Title: 26S proteasome regulatory subunit 7 (5577035) in Aedes aegypti

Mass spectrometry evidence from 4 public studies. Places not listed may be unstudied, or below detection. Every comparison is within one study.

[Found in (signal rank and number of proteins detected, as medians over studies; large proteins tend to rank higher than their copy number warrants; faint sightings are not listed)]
embryo (Aedes aegypti with Wolbachia pipientis) | rank 150 of 1000 (1 study)
testis (Aedes aegypti with Wolbachia pipientis) | rank 310 of 2400 (1 study)
Aag-2 cells (Aedes aegypti with Chikungunya virus) | rank 320 of 1300 (1 study)
Aag-2 cells | rank 350 of 1400 (1 study)
larva | rank 360 of 860 (1 study)
midgut | rank 700 of 2900 (1 study)